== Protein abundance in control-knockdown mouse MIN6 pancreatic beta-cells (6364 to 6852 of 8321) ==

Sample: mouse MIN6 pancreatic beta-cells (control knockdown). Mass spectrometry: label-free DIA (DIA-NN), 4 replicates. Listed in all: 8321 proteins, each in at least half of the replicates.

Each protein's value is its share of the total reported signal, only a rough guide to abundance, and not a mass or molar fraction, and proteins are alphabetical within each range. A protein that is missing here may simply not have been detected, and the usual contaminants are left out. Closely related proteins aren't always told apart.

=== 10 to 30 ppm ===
Symbol	Protein
Fbxw9	F-box and WD-40 domain protein 9
Rassf8	Ras association domain-containing protein 8

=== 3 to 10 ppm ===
Gene	Protein name
Abcc4	ATP-binding cassette sub-family C member 4
Abhd18	Protein ABHD18
Abt1	Activator of basal transcription 1
Adamts2	A disintegrin and metalloproteinase with thrombospondin motifs 2
Adgrg1	Adhesion G-protein coupled receptor G1
Afap1	Actin filament-associated protein 1
Aggf1	Angiogenic factor with G patch and FHA domains 1
Ahdc1	Transcription factor Gibbin
Ajm1	Apical junction component 1 homolog
Akain1	A-kinase anchor protein inhibitor 1
Akap5	A-kinase anchor protein 5
Akr1b10	Aldo-keto reductase family 1, member B10
Ano9	Anoctamin-9
Ap1ar	AP1AR
Ap4m1	AP-4 complex subunit mu-1
Apbb1	Amyloid beta precursor protein binding family B member 1
Arhgap11a	Rho GTPase-activating protein 11A
Arhgap19	Rho GTPase-activating protein 19
Arhgap23	Rho GTPase-activating protein 23
Arhgap27	Rho GTPase-activating protein 27
Arhgap39	Rho GTPase-activating protein 39
Arhgef39	Rho guanine nucleotide exchange factor 39
Arl5a	ADP-ribosylation factor-like protein 5A
Armc7	Armadillo repeat-containing protein 7
Arrb2	Beta-arrestin-2
Asb13	Ankyrin repeat and SOCS box protein 13
Asb6	Ankyrin repeat and SOCS box protein 6
Asdurf	Asnsd1 upstream reading frame
Ash1l	Histone-lysine N-methyltransferase ASH1L
Atl1	Atlastin-1
Atrnl1	Attractin-like protein 1
Atxn1	Ataxin-1
Azi2	5-azacytidine-induced protein 2
B9d1	B9 domain-containing protein 1
Bbs5	BBSome complex member BBS5
Bcl2l11	Bcl-2-like protein 11
Bloc1s1	Biogenesis of lysosome-related organelles complex 1 subunit 1
Braf	Serine/threonine-protein kinase B-raf
Brap	BRCA1-associated protein
Brk1	Protein BRICK1
Brms1l	Breast cancer metastasis-suppressor 1-like protein
Brpf3	Bromodomain and PHD finger-containing protein 3
Brsk1	Serine/threonine-protein kinase BRSK1
Brsk2	Serine/threonine-protein kinase BRSK2
Btd	Biotinidase
Bub1b	Mitotic checkpoint serine/threonine-protein kinase BUB1 beta
C9orf72	Guanine nucleotide exchange factor C9orf72 homolog
Ca5b	Carbonic anhydrase 5B, mitochondrial
Caap1	Caspase activity and apoptosis inhibitor 1
Cabp1	Calcium binding protein 1
Cadm2	Cell adhesion molecule 2
Capn7	Calpain-7
Carmil3	Capping protein, Arp2/3 and myosin-I linker protein 3
Cbfb	Core-binding factor subunit beta
Cbll1	E3 ubiquitin-protein ligase Hakai
Ccdc126	Coiled-coil domain-containing protein 126
Ccdc127	Coiled-coil domain-containing protein 127
Ccdc8	Coiled-coil domain containing 8
Ccdc90b	Coiled-coil domain-containing protein 90B, mitochondrial
Ccnh	Cyclin-H
Ccser2	Serine-rich coiled-coil domain-containing protein 2
Cdc25c	M-phase inducer phosphatase 3
Cdca3	Cell division cycle-associated protein 3
Cdca5	Sororin
Cdin1	CDAN1-interacting nuclease 1
Cdk13	Cyclin-dependent kinase 13
Cdk16	Cyclin-dependent kinase 16
Cenpm	Centromere protein M
Cenpn	Centromere protein N
Cenpo	Centromere protein O
Cep19	Centrosomal protein of 19 kDa
Cep250	Centrosome-associated protein CEP250
Cep43	Centrosomal protein 43
Chchd1	Small ribosomal subunit protein mS37
Chkb	Choline/ethanolamine kinase
Chpf	Chondroitin sulfate synthase 2
Chuk	Inhibitor of nuclear factor kappa-B kinase subunit alpha
Cibar1	CBY1-interacting BAR domain-containing protein 1
Cks2	Cyclin-dependent kinases regulatory subunit 2
Clock	Circadian locomoter output cycles protein kaput
Clstn1	Calsyntenin-1
Clstn2	Calsyntenin-2
Cnp	2',3'-cyclic-nucleotide 3'-phosphodiesterase
Cntrl	Centriolin
Commd1	COMM domain-containing protein 1
Commd10	COMM domain-containing protein 10
Creb1	Cyclic AMP-responsive element-binding protein 1
Crtc3	CREB-regulated transcription coactivator 3
Csmd2	CUB and Sushi multiple domains 2
Csnk1g3	Casein kinase I isoform gamma-3
Cstf2t	Cleavage stimulation factor subunit 2 tau variant
Cxadr	Coxsackievirus and adenovirus receptor homolog
Cyfip1	Cytoplasmic FMR1-interacting protein 1
Cyria	CYFIP-related Rac1 interactor A
Cystm1	Cysteine-rich and transmembrane domain-containing protein 1
Dbn1	Drebrin
Dcaf6	DDB1- and CUL4-associated factor 6
Dck	Deoxycytidine kinase
Dcp2	m7GpppN-mRNA hydrolase
Dcun1d4	DCN1-like protein 4
Ddah2	Putative hydrolase DDAH2
Ddb2	DNA damage-binding protein 2
Ddrgk1	DDRGK domain-containing protein 1
Ddx28	Probable ATP-dependent RNA helicase DDX28
Ddx59	Probable ATP-dependent RNA helicase DDX59
Dennd1a	DENN domain-containing protein 1A
Dennd3	DENN domain-containing protein 3
Depdc5	GATOR1 complex protein DEPDC5
Det1	DET1 homolog
Dhcr24	Delta(24)-sterol reductase
Dhps	Deoxyhypusine synthase
Dhx34	DExH-box helicase 34
Dip2a	Disco interacting protein 2 homolog A
Dna2	DNA replication ATP-dependent helicase/nuclease DNA2
Dnajc12	DnaJ homolog subfamily C member 12
Dnajc22	DnaJ homolog subfamily C member 22
Dnajc25	DnaJ homolog subfamily C member 25
Dock10	Dedicator of cytokinesis protein 10
Dpep1	Dipeptidase 1
Dph2	2-(3-amino-3-carboxypropyl)histidine synthase subunit 2
Dph6	Diphthine--ammonia ligase
Dpy19l3	Protein C-mannosyl-transferase DPY19L3
Dpysl3	Dihydropyrimidinase-related protein 3
Drap1	Dr1-associated corepressor
Dusp5	Dual specificity protein phosphatase
Dvl3	Segment polarity protein dishevelled homolog DVL-3
Ehmt1	Histone-lysine N-methyltransferase EHMT1
Elp6	Elongator complex protein 6
Eme1	Structure-specific endonuclease subunit EME1
Eml6	Echinoderm microtubule-associated protein-like 6
Enkd1	Enkurin domain-containing protein 1
Epb41l5	Band 4.1-like protein 5
Epc1	Enhancer of polycomb homolog 1
Ercc2	General transcription and DNA repair factor IIH helicase subunit XPD
Ercc5	DNA excision repair protein ERCC-5
Eri1	3'-5' exoribonuclease 1
Evi5l	Ecotropic viral integration site 5 like
Exd2	Exonuclease 3'-5' domain-containing protein 2
Eya1	Protein phosphatase EYA1
Eya3	Protein phosphatase EYA3
Ezh1	Histone-lysine N-methyltransferase EZH1
Faap100	Fanconi anemia core complex-associated protein 100
Faap20	Fanconi anemia core complex-associated protein 20
Fam149b1	Primary cilium assembly protein FAM149B1
Fancm	Fanconi anemia group M protein homolog
Fbrs	Fibrosin
Fbxo28	F-box only protein 28
Fbxo9	F-box only protein 9
Fbxw7	F-box/WD repeat-containing protein 7
Fer1l6	Fer-1 like family member 6
Fhip1b	FHF complex subunit HOOK-interacting protein 1B
Fhip2b	FHF complex subunit HOOK-interacting protein 2B
Fibp	Acidic fibroblast growth factor intracellular-binding protein
Ficd	Protein adenylyltransferase FICD
Fignl1	Fidgetin-like protein 1
Fkrp	Ribitol 5-phosphate transferase FKRP
Flywch1	FLYWCH-type zinc finger-containing protein 1
Fmnl3	Formin-like protein 3
Fn3krp	Ketosamine-3-kinase
Foxj3	Forkhead box protein J3
Fpgs	Folylpolyglutamate synthase, mitochondrial
Fsd1l	FSD1-like protein
Fzd7	Frizzled-7
Fzr1	Fizzy-related protein homolog
G2e3	G2/M phase-specific E3 ubiquitin-protein ligase
Gabrq	Gamma-aminobutyric acid receptor subunit theta
Gad2	Glutamate decarboxylase 2
Garre1	Granule associated Rac and RHOG effector 1
Gdpgp1	GDP-D-glucose phosphorylase 1
Gemin6	Gem-associated protein 6
Gemin8	Gem-associated protein 8
Gen1	Flap endonuclease GEN homolog 1
Ggact	Gamma-glutamylaminecyclotransferase
Ggps1	Geranylgeranyl pyrophosphate synthase
Gins2	DNA replication complex GINS protein PSF2
Gkap1	G kinase-anchoring protein 1
Gmcl1	Germ cell-less protein-like 1
Gmeb2	Glucocorticoid modulatory element-binding protein 2
Gnat2	Guanine nucleotide-binding protein G(t) subunit alpha-2
Golm1	Golgi membrane protein 1
Gorasp1	Golgi reassembly-stacking protein 1
Gpalpp1	GPALPP motifs-containing protein 1
Gpatch11	G patch domain-containing protein 11
Gpatch2	G patch domain-containing protein 2
Gpr155	Lysosomal cholesterol signaling protein
Gpsm1	G-protein-signaling modulator 1
Gramd1c	Protein Aster-C
Gria4	Glutamate receptor 4
Gtf2e1	General transcription factor IIE subunit 1
Gtf2e2	General transcription factor IIE subunit 2
Gtf2h1	General transcription factor IIH subunit 1
Gtse1	G2 and S phase-expressed protein 1
H2-Q2	Histocompatibility 2, Q region locus 2
Heatr5a	HEAT repeat-containing protein 5A
Hk1	Hexokinase-1
Hmg20a	High mobility group protein 20A
Hps3	BLOC-2 complex member HPS3
Hps5	BLOC-2 complex member HPS5
Hrob	Homologous recombination OB-fold protein
Hs3st6	Heparan sulfate glucosamine 3-O-sulfotransferase 6
Hscb	HscB iron-sulfur cluster co-chaperone
Hspa12b	Heat shock 70 kDa protein 12B
Hycc2	Hyccin 2
Ice2	Little elongation complex subunit 2
Ier3ip1	Immediate early response 3-interacting protein 1
Ift140	Intraflagellar transport protein 140 homolog
Ift52	Intraflagellar transport protein 52 homolog
Igbp1	Immunoglobulin-binding protein 1
Igsf9b	Protein turtle homolog B
Immp2l	Mitochondrial inner membrane protease subunit 2
Inpp5e	Phosphatidylinositol polyphosphate 5-phosphatase type IV
Inpp5j	Phosphatidylinositol 4,5-bisphosphate 5-phosphatase A
Irak1	Interleukin-1 receptor-associated kinase 1
Itpk1	Inositol-tetrakisphosphate 1-kinase
Jmjd6	Bifunctional arginine demethylase and lysyl-hydroxylase JMJD6
Josd1	Josephin-1
Josd2	Josephin-2
Kansl3	KAT8 regulatory NSL complex subunit 3
Kat6a	Histone acetyltransferase KAT6A
Kdelr1	ER lumen protein-retaining receptor 1
Kdelr2	ER lumen protein-retaining receptor 2
Kdm3a	Lysine-specific demethylase 3A
Kif3a	Kinesin-like protein KIF3A
Klf13	Krueppel-like factor 13
Kyat1	Kynurenine--oxoglutarate transaminase 1
Lamc1	Laminin, gamma 1
Lgi2	Leucine-rich repeat LGI family member 2
Lig4	DNA ligase 4
Lmbrd1	Lysosomal cobalamin transport escort protein LMBD1
Lmcd1	LIM and cysteine-rich domains protein 1
Lratd2	LRAT domain containing 1
Lrp12	Low-density lipoprotein receptor-related protein 12
Lrrc15	Leucine-rich repeat-containing protein 15
Lrrc20	Leucine-rich repeat-containing protein 20
Lrrc8a	Volume-regulated anion channel subunit LRRC8A
Lrrn1	Leucine-rich repeat neuronal protein 1
Lrsam1	E3 ubiquitin-protein ligase LRSAM1
LRWD1	Leucine-rich repeat and WD repeat-containing protein 1
Lsm10	U7 snRNA-associated Sm-like protein LSm10
Lyrm7	Complex III assembly factor LYRM7
Lztr1	Leucine-zipper-like transcriptional regulator 1
Mafg	Transcription factor MafG
Magee1	Melanoma-associated antigen E1
Mageh1	Melanoma-associated antigen H1
Malsu1	Mitochondrial assembly of ribosomal large subunit protein 1
Malt1	Mucosa-associated lymphoid tissue lymphoma translocation protein 1 homolog
Man1c1	alpha-1,2-Mannosidase
Manea	Glycoprotein endo-alpha-1,2-mannosidase
Map7d1	MAP7 domain-containing protein 1
Mapk7	Mitogen-activated protein kinase 7
Mapk9	Mitogen-activated protein kinase 9
Marcksl1	MARCKS-related protein
Mast3	Microtubule-associated serine/threonine-protein kinase 3
Mblac2	Acyl-coenzyme A thioesterase MBLAC2
Meaf6	Chromatin modification-related protein MEAF6
Med10	Mediator of RNA polymerase II transcription subunit 10
Med11	Mediator of RNA polymerase II transcription subunit 11
Med13	Mediator of RNA polymerase II transcription subunit 13
Med29	Mediator of RNA polymerase II transcription subunit 29
Men1	Menin
Mepce	7SK snRNA methylphosphate capping enzyme
Mest	Mesoderm-specific transcript protein
Mettl1	tRNA (guanine-N(7)-)-methyltransferase
Mettl22	Methyltransferase-like protein 22
Mff	Mitochondrial fission factor
Mgrn1	E3 ubiquitin-protein ligase MGRN1
Micu1	Calcium uptake protein 1, mitochondrial
Mief2	Mitochondrial dynamics protein MID49
Mlx	Max-like protein X
Mms22l	Protein MMS22-like
Mon1a	Vacuolar fusion protein MON1 homolog A
Mospd3	Motile sperm domain-containing protein 3
Mpv17	Mitochondrial inner membrane protein Mpv17
Mrm1	rRNA methyltransferase 1, mitochondrial
Mrpl23	Large ribosomal subunit protein uL23m
Mrpl34	Large ribosomal subunit protein bL34m
Mrps5	Small ribosomal subunit protein uS5m
Mrs2	Magnesium transporter MRS2 homolog, mitochondrial
Msn	Moesin
Mtfmt	Methionyl-tRNA formyltransferase, mitochondrial
Mtfp1	Mitochondrial fission process protein 1
Nab2	NGFI-A-binding protein 2
Ncaph2	Condensin-2 complex subunit H2
Ndel1	Nuclear distribution protein nudE-like 1
Ndor1	NADPH-dependent diflavin oxidoreductase 1
Necap1	Adaptin ear-binding coat-associated protein 1
Nectin3	Nectin-3
Nek1	Serine/threonine-protein kinase Nek1
Nek4	Serine/threonine-protein kinase Nek4
Nelfa	Negative elongation factor A
Neto2	Neuropilin and tolloid-like protein 2
Nfkbib	NF-kappa-B inhibitor beta
Ngdn	Neuroguidin
Nkap	NF-kappa-B-activating protein
Nkiras2	NF-kappa-B inhibitor-interacting Ras-like protein 2
Nme6	Nucleoside diphosphate kinase 6
Nol12	Nucleolar protein 12
Npdc1	Neural proliferation differentiation and control protein 1
Nrf1	Nrf1 protein
Nsd3	Histone-lysine N-methyltransferase NSD3
Nt5m	5'(3')-deoxyribonucleotidase, mitochondrial
Optn	Optineurin
Ormdl2	ORM1-like protein 2
Otud4	OTU domain-containing protein 4
Otud7b	OTU domain-containing protein 7B
Otulin	Ubiquitin thioesterase otulin
P33monox	Putative monooxygenase p33MONOX
Parva	Alpha-parvin
Pcdha4	Protocadherin alpha-4
Pcmtd1	Protein-L-isoaspartate O-methyltransferase domain-containing protein 1
Pcyt1a	Choline-phosphate cytidylyltransferase A
Pdcl	Phosducin-like protein
Pdcl3	Phosducin-like protein 3
Pde4d	Phosphodiesterase
Pex10	Peroxisome biogenesis factor 10
Pfkfb1	6-phosphofructo-2-kinase/fructose-2,6-bisphosphatase 1
Pfkfb4	6-phosphofructo-2-kinase/fructose-2,6-bisphosphatase 4
Phc3	Polyhomeotic-like protein 3
Phf1	PHD finger protein 1
Phf20	PHD finger protein 20
Pigm	GPI alpha-1,4-mannosyltransferase I, catalytic subunit
Pik3r1	Phosphatidylinositol 3-kinase regulatory subunit alpha
Plat	Tissue-type plasminogen activator
Plch1	1-phosphatidylinositol 4,5-bisphosphate phosphodiesterase eta-1
Plekhg5	Pleckstrin homology domain containing, family G (with RhoGef domain) member 5
Pms1	PMS1 homolog 1, mismatch repair system component
Pnpla7	Patatin-like phospholipase domain-containing protein 7
Pole4	DNA polymerase epsilon subunit 4
Polr2i	DNA-directed RNA polymerase II subunit RPB9
Polr3k	DNA-directed RNA polymerase III subunit RPC10
Pomp	Proteasome maturation protein
Pou2f1	POU domain, class 2, transcription factor 1
Ppp1r3f	Protein phosphatase 1 regulatory subunit 3F
Ppp4r1	Serine/threonine-protein phosphatase 4 regulatory subunit 1
Prmt9	Protein arginine N-methyltransferase 9
Ptcd1	Pentatricopeptide repeat-containing protein 1, mitochondrial
Ptpra	Receptor-type tyrosine-protein phosphatase alpha
Ptprj	Receptor-type tyrosine-protein phosphatase eta
Pwwp3a	PWWP domain-containing DNA repair factor 3A
Q80WR5	UPF0688 protein C1orf174 homolog
Q80X32	UPF0461 protein C5orf24 homolog
Q9CWU4	UPF0690 protein C1orf52 homolog
Q9D9H8	Mitochondrial protein C2orf69 homolog
Rab17	Ras-related protein Rab-17
Rab28	Ras-related protein Rab-28
Rab2b	Ras-related protein Rab-2B
Rad51c	DNA repair protein RAD51 homolog 3
Rad54b	DNA repair and recombination protein RAD54B
Rb1	Retinoblastoma-associated protein
Rbm12b2	RNA-binding protein 12B-B
Rbm33	RNA-binding protein 33
Rbpj	Recombining binding protein suppressor of hairless
Rcc1l	RCC1-like G exchanging factor-like protein
Rchy1	RING finger and CHY zinc finger domain-containing protein 1
Rcor2	REST corepressor 2
Recql5	ATP-dependent DNA helicase Q5
Reep3	Receptor expression-enhancing protein 3
Relb	Transcription factor RelB
Reps1	RalBP1-associated Eps domain-containing protein 1
Retreg2	Reticulophagy regulator 2
Retreg3	Reticulophagy regulator 3
Rgl3	Ral guanine nucleotide dissociation stimulator-like 3
Rgs10	Regulator of G-protein signaling 10
Rgs17	Regulator of G-protein signaling 17
Rhod	Ras homolog family member D
Riox1	Ribosomal oxygenase 1
Rit2	GTP-binding protein Rit2
Rlf	Rearranged L-myc fusion sequence
Rmdn2	Regulator of microtubule dynamics protein 2
Rnf216	E3 ubiquitin-protein ligase RNF216
Rnf6	E3 ubiquitin-protein ligase RNF6
Robo1	Roundabout homolog 1
Rrp15	RRP15-like protein
Rtl8c	Cxx1c protein
Rtn4rl1	Reticulon-4 receptor-like 1
Rusc1	AP-4 complex accessory subunit RUSC1
Sapcd2	Suppressor APC domain-containing protein 2
Sbf2	Myotubularin-related protein 13
Scai	Protein SCAI
Scarf2	Scavenger receptor class F member 2
Sco1	Protein SCO1 homolog, mitochondrial
Sema3a	Semaphorin-3A
Serac1	Protein SERAC1
Setd1a	Histone-lysine N-methyltransferase SETD1A
Setd7	Histone-lysine N-methyltransferase SETD7
Sez6	Seizure protein 6
Shq1	Protein SHQ1 homolog
Siah1a/Siah1b	E3 ubiquitin-protein ligase SIAH1A
Sirt4	NAD-dependent protein lipoamidase sirtuin-4, mitochondrial
Slc12a4	Solute carrier family 12 member 4
Slc20a1	Sodium-dependent phosphate transporter 1
Slc20a2	Sodium-dependent phosphate transporter 2
Slc25a19	Mitochondrial thiamine pyrophosphate carrier
Slc25a23	Mitochondrial adenyl nucleotide antiporter SLC25A23
Slc25a42	Mitochondrial coenzyme A transporter SLC25A42
Slc2a6	Solute carrier family 2, facilitated glucose transporter member 6
Slc30a1	Proton-coupled zinc antiporter SLC30A1
Slu7	Pre-mRNA-splicing factor SLU7
Smcr8	Guanine nucleotide exchange protein SMCR8
Smg8	Nonsense-mediated mRNA decay factor SMG8
Snap23	Synaptosomal-associated protein 23
Snf8	Vacuolar-sorting protein SNF8
Snx7	Sorting nexin 7
Spag1	Sperm-associated antigen 1
Sphk2	Sphingosine kinase 2
Spice1	Spindle and centriole-associated protein 1
Src	Proto-oncogene tyrosine-protein kinase Src
Srsf4	Serine and arginine-rich splicing factor 4
Ssh3	Protein phosphatase Slingshot homolog 3
Ssx2ip	Afadin- and alpha-actinin-binding protein
St3gal3	CMP-N-acetylneuraminate-beta-1,4-galactoside alpha-2,3-sialyltransferase
St3gal5	Lactosylceramide alpha-2,3-sialyltransferase
St8sia1	Alpha-N-acetylneuraminide alpha-2,8-sialyltransferase
Stard3	StAR-related lipid transfer protein 3
Stat6	Signal transducer and transcription activator 6
Stk10	Serine/threonine-protein kinase 10
Stk11	Serine/threonine-protein kinase STK11
Stmn2	Stathmin-2
Stx1a	Syntaxin-1A
Surf1	Surfeit locus protein 1
Tada2b	Transcriptional adapter
Tango6	Transport and Golgi organization protein 6 homolog
Tbc1d10b	TBC1 domain family member 10B
Tbp	TATA-box-binding protein
TCAIM	T-cell activation inhibitor, mitochondrial
Tcf12	Transcription factor 12
Tctn1	Tectonic-1
Tent2	Poly(A) RNA polymerase GLD2
Tes	Testin
Tfeb	Transcription factor EB
Tgfb1i1	Transforming growth factor beta-1-induced transcript 1 protein
Thap12	52 kDa repressor of the inhibitor of the protein kinase
Thbs3	Thrombospondin-3
Tm2d3	TM2 domain-containing protein 3
Tmcc1	Transmembrane and coiled-coil domains protein 1
Tmem129	E3 ubiquitin-protein ligase TM129
Tmem135	Transmembrane protein 135
Tmem147	BOS complex subunit TMEM147
Tmem161a	Transmembrane protein 161A
Tmem176a	Transmembrane protein 176A
Tmem219	Insulin-like growth factor-binding protein 3 receptor
Tmem237	Transmembrane protein 237
Tmem242	Transmembrane protein 242
Tmem245	Transmembrane protein 245
Tmem59	Transmembrane protein 59
Tmem70	Transmembrane protein 70, mitochondrial
Tnk1	Non-receptor tyrosine-protein kinase TNK1
Tnpo2	Transportin 2 (importin 3, karyopherin beta 2b)
Trim9	E3 ubiquitin-protein ligase TRIM9
Trpm4	Transient receptor potential cation channel subfamily M member 4
Tsc22d3	TSC22 domain family protein 3
Ttc39a	Tetratricopeptide repeat protein 39A
Tti1	TELO2-interacting protein 1 homolog
Tut1	Speckle targeted PIP5K1A-regulated poly(A) polymerase
Tysnd1	Peroxisomal leader peptide-processing protease
Ubap1	Ubiquitin-associated protein 1
Ubxn7	UBX domain-containing protein 7
Ubxn8	UBX domain-containing protein 8
Unc79	UNC79
Ung	Uracil-DNA glycosylase
Ush2A	Usherin
Usp33	Ubiquitin carboxyl-terminal hydrolase 33
Usp53	Ubiquitin carboxyl-terminal hydrolase 53
Utp11	Probable U3 small nucleolar RNA-associated protein 11
Utp3	Something about silencing protein 10
Vegfa	Vascular endothelial growth factor A, long form
Vhl	von Hippel-Lindau disease tumor suppressor
Wbp4	WW domain-binding protein 4
Wdr89	WD repeat-containing protein 89
Xiap	E3 ubiquitin-protein ligase XIAP
Xpc	DNA repair protein complementing XP-C cells homolog
Yes1	Tyrosine-protein kinase Yes
Zc3h3	Zinc finger CCCH domain-containing protein 3
Zc3h6	Zinc finger CCCH domain-containing protein 6
Zdhhc5	Palmitoyltransferase ZDHHC5
Zfand3	AN1-type zinc finger protein 3
Zfand6	AN1-type zinc finger protein 6
Zfc3h1	Zinc finger, C3H1-type containing
Zfp345	Zinc finger protein 345
Zftraf1	Zinc finger TRAF-type-containing protein 1
Zfyve9	Zinc finger FYVE domain-containing protein
Zmiz1	Zinc finger MIZ domain-containing protein 1
Zmym3	Zinc finger MYM-type protein 3
Znf385a	Zinc finger protein 385A
Znhit6	Box C/D snoRNA protein 1
Znrf2	E3 ubiquitin-protein ligase ZNRF2
Zswim1	Zinc finger SWIM domain-containing protein 1